aceE, Pyruvate dehydrogenase E1 component in Escherichia coli [P0AFG8]

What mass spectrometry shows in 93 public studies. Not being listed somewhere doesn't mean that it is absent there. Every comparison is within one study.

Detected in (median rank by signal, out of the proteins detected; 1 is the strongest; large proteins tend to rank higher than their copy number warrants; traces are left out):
- cultured cells (Escherichia coli with Escherichia virus T7): #9 of 2700 (1 study)
- cultured cells (Escherichia coli with Eggerthella lenta): #10 of 1300 (1 study)
- cultured cells (Escherichia coli with Piromyces finnis): #15 of 1600 (1 study)
- bdelloplasts (Escherichia coli with Bdellovibrio bacteriovorus): #11 of 670 (1 study)
- cultured cells: #26 of 1600 (71 studies, middle half 14 to 56)
- biofilm: #59 of 2100 (2 studies, 44 to 74)
- cultured cells (Escherichia coli with Escherichia phage hildybeyeler): #78 of 2400 (1 study)
- adhered cells: #64 of 1000 (1 study)
- SNU-C5 cells (Homo sapiens with Escherichia coli): #1500 of 9100 (1 study)

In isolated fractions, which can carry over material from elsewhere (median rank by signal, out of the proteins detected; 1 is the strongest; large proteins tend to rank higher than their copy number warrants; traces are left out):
- cultured cells, membrane vesicles, gradient fraction 4: #1 of 2000 (1 study)
- cultured cells, 40S particles: #1 of 1000 (1 study)
- cultured cells, membrane vesicles, gradient fraction 3: #2 of 1600 (1 study)
- cultured cells, 20S particles: #2 of 1100 (1 study)
- cultured cells, membrane vesicles, gradient fraction 5: #3 of 2000 (1 study)
- cultured cells, 30S ribosomal particles: #6 of 1000 (1 study)
- cultured cells, 50S ribosomal particles: #6 of 860 (1 study)
- cultured cells, inclusion bodies: #7 of 1100 (1 study)
- culture medium (Escherichia phage lambda with Escherichia coli): #18 of 1500 (1 study)
- cultured cells, Tris-soluble fraction: #15 of 830 (1 study)
- cultured cells, OOPS interphase: #28 of 1100 (1 study)
- cultured cells, soluble high molecular weight fraction: #52 of 1800 (1 study)
- cultured cells, soluble fraction: #63 of 2100 (1 study)
- cultured cells, insoluble fraction: #68 of 1500 (4 studies, 2 to 190)
- cultured cells, protein aggregates: #100 of 2400 (1 study)
- cultured cells, membranes: #87 of 1600 (2 studies, 3 to 170)
- cultured cells, ribosomes: #57 of 660 (1 study)
- cultured cells, Tris/Triton X-100-soluble fraction: #73 of 820 (1 study)
- colony biofilm, outer membrane and extracellular matrix: #93 of 610 (1 study)
- cultured cells, Tris/SDS-soluble fraction: #100 of 650 (1 study)
- cultured cells, outer membrane: #110 of 400 (1 study)
- cultured cells, extracellular vesicles: #210 of 750 (1 study)

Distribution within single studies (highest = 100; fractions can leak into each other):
- fractions of cultured cells: membrane vesicles, gradient fraction 4 100, membrane vesicles, gradient fraction 3 32, membrane vesicles, gradient fraction 5 22, membranes 21, down to membrane vesicles, gradient fraction 6 3
- fractions of cultured cells: Tris-soluble fraction 100, Tris/Triton X-100-soluble fraction 74, Tris/SDS-soluble fraction 34

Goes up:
- pta mutant vs wild type [Escherichia coli cells]: 2.2-fold (n=3)
- periplasmic hGH production (DsbA signal peptide) vs empty vector [Escherichia coli W3110 Δrha cells carrying a rhamnose-inducible expression vector, grown in LB]: 2-fold (n=3)
- periplasmic hGH production (Hbp signal peptide) vs empty vector [Escherichia coli W3110 Δrha cells carrying a rhamnose-inducible expression vector, grown in LB]: 1.6-fold (n=3)
- periplasmic hGH production (OmpA signal peptide) vs empty vector [Escherichia coli W3110 Δrha cells carrying a rhamnose-inducible expression vector, grown in LB]: 1.7-fold (n=3)
- aerobic vs anaerobic growth, wild type [uropathogenic Escherichia coli CFT073 cells grown in MOPS glucose minimal medium]: 2.5-fold (n=3)
- aerobic vs anaerobic growth, wild type [Escherichia coli K-12 MG1655 cells grown in MOPS glucose minimal medium]: 2.1-fold (n=3)
- RNase digestion vs no RNase [OOPS interphase (protein-RNA adducts) from UV-cross-linked Escherichia coli cells]: 2.3-fold (n=4)
- lon E240K suppressor vs rnpA49 parent, both at 30 C [Escherichia coli K-12 MG1655 cultures]: 1.4-fold (n=2)
- lon E240K suppressor vs rnpA49 parent, both at 40 C [Escherichia coli K-12 MG1655 cultures]: 1.5-fold (n=2)
- 5x rnpA49 amplification vs rnpA49 parent, both at 40 C [Escherichia coli K-12 MG1655 cultures]: 1.6-fold (n=2)
- glucose plus casamino acids vs glucose only, wild type [Escherichia coli BW25113 cells grown in M9 minimal medium]: 1.7-fold (n=3)
- glucose plus casamino acids vs glucose only, argR deletion [Escherichia coli BW25113 cells grown in M9 minimal medium]: 2.1-fold (n=3)
- glucose plus casamino acids vs glucose only, strain LY177 [Escherichia coli cells grown in M9 minimal medium]: 1.7-fold (n=3)
- Resc4 expression vs natural metC expression [soluble fraction of E. coli delta metC cells grown in minimal medium to stationary phase]: 1.9-fold (n=3)
- EPEC-0 infection (2 h) vs uninfected [human SNU-C5 colorectal cancer cells]: 7.7-fold (n=2)
- EPEC-1 infection (2 h) vs uninfected [human SNU-C5 colorectal cancer cells]: 38-fold (n=2)
- EPEC-2 infection (2 h) vs uninfected [human SNU-C5 colorectal cancer cells]: 30-fold (n=2)
- EPEC-1 TirAA infection (2 h) vs uninfected [human SNU-C5 colorectal cancer cells]: 46-fold (n=2)

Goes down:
- 20S particles vs 30S particles, both in rneΔMTS strain [20S particles from sucrose gradients of Escherichia coli K-12 cells vs 30S ribosomal particles from sucrose gradients of Escherichia coli K-12 cells]: 2.4-fold (n=3)
- nitroxoline-resistant mutant M10 vs wild type [Escherichia coli ATCC 25922 grown to early stationary phase in Mueller-Hinton broth]: 1.9-fold (n=4)
- 0.95 mM glyphosate from start (chronic) vs vehicle control [Escherichia coli K-12 MG1655 cultures in minimal medium]: 1.6-fold (n=3)
- strain LY177 vs strain BW25113, both in glucose [Escherichia coli cells grown in M9 minimal medium]: 2.6-fold (n=3)

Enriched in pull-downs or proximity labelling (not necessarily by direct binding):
- phosphohistidine analog probe pull-down vs methyl control probe pull-down [photoaffinity probe streptavidin pull-downs from Escherichia coli K-12 lysate]: 7.7-fold (n=3)
- DXPS-ABP 1 adduct pull-down vs biotin control [pull-downs from Escherichia coli MG1655 lysate with immobilized DXPS-ABP 1 adducts]: 2.8-fold (n=3, technical repeats)
- HRP-coated E. coli phagosome labeling vs unlabeled E. coli control [phagosome lumen proximity-labeling pull-downs from immortalized mouse bone marrow-derived macrophages]: quantified only in HRP E. coli (n=3)

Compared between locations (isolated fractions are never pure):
- Tris/SDS-soluble fraction vs Tris-soluble fraction [Escherichia coli K-12 MG1655 cells grown in LB to early stationary phase]: 2.6-fold lower (n=3)
- outer membrane vesicles vs parent whole bacteria [Escherichia coli cultured cells]: 5.1-fold lower (n=3)